## ags1 – Cell wall alpha-1,3-glucan synthase ags1 in Schizosaccharomyces pombe

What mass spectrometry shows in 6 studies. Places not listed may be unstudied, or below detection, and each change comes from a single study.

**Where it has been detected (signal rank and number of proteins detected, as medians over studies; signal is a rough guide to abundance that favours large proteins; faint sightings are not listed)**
- cultured cells  #610 of 2400 (4 studies, 460 to 880)

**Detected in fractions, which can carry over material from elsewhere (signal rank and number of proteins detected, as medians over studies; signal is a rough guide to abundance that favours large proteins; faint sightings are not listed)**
- cultured cells, culture medium  #750 of 2800 (1 study)

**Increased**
- thiamine (5 h, slp1 repression) vs 0 h — fission yeast p41-nmt1:slp1 cells grown in EMM — 1.5× (n=4)
- thiamine (6 h, slp1 repression) vs 0 h — fission yeast p41-nmt1:slp1 cells grown in EMM — 1.6× (n=4)

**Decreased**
- phosphate-free medium for 12 h vs before starvation — Schizosaccharomyces pombe whole-cell lysates — 1.4×
- phosphate-free medium for 24 h vs before starvation — Schizosaccharomyces pombe whole-cell lysates — 2×